Metabolites of human A375 melanoma cells after 8 h of DMSO vehicle (negative-mode LC-MS)

A375 is a BRAF-mutant human melanoma cell line that responds to BRAF inhibitors such as vemurafenib. These parental cells were given DMSO vehicle for 8 hours as the untreated reference in a time course of ranolazine, an anti-anginal drug that inhibits mitochondrial fatty acid beta-oxidation. Methanol–acetonitrile–water extracts of washed cell pellets were analysed by reversed-phase LC-MS in negative ion mode.

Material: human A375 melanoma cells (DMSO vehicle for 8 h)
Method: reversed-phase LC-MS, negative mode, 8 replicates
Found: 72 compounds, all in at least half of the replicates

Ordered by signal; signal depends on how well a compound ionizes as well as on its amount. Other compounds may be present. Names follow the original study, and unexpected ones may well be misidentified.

1. Phosphate
2. Stearic acid
3. Palmitic acid
4. Pyrophosphate
5. Citric acid
6. Capric acid
7. Malic acid
8. Myristic acid
9. FA 18:1
10. Lauric acid
11. Fructose 1,6-bisphosphate
12. UDP-N-acetylglucosamine
13. 2-Phosphoglyceric acid or 3-Phosphoglyceric acid
14. Leucine or Isoleucine
15. FA 16:1
16. UDP
17. Glutathione
18. UTP
19. UDP-glucose
20. ATP
21. Glucose
22. Lactic acid
23. Valine
24. Docosapentaenoic acid
25. Glucose 6-phosphate
26. Docosahexaenoic acid
27. Fumaric acid
28. Linoleic acid
29. Glyceraldehyde 3-phosphate or Dihydroxyacetone phosphate
30. Phenylalanine
31. Arachidonic acid
32. ADP
33. Phosphoenolpyruvic acid
34. 6-Phosphogluconic acid
35. Dehydroascorbic acid
36. CDP
37. Succinic acid
38. CTP
39. NAD+
40. N-Acetylneuraminic acid
41. CMP-N-acetylneuraminic acid
42. Ribulose 5-phosphate
43. Dimethylglycine
44. FA 14:1
45. 2-Oxoglutaric acid
46. GTP
47. Threonine
48. GDP
49. EPA
50. Glycerol 3-phosphate
51. S-Glutathionylcysteine
52. Dodecanedioic acid
53. 2-Hydroxyglutaric acid or Citramalic acid
54. Dihomo-gamma-linolenic acid
55. Histidine
56. Caproic acid
57. 1,3-Bisphosphoglyceric acid
58. Itaconic acid
59. Proline
60. Pyruvic acid
61. Sedoheptulose 1-phosphate
62. Taurine
63. Cytidine
64. Ascorbic acid
65. Uracil
66. UMP
67. alpha-Linolenic acid
68. NADP+
69. Serine
70. Adenine
71. FMN
72. dCMP

Inorganic phosphate and the saturated free fatty acids stearic and palmitic acid lead the list, followed by pyrophosphate and TCA cycle acids such as citrate and malate. Glycolytic intermediates, nucleotide sugars like UDP-N-acetylglucosamine and UDP-glucose, and glutathione are also prominent. Saturated fatty acids are common background signals in LC-MS, so part of their intensity may not come from the cells.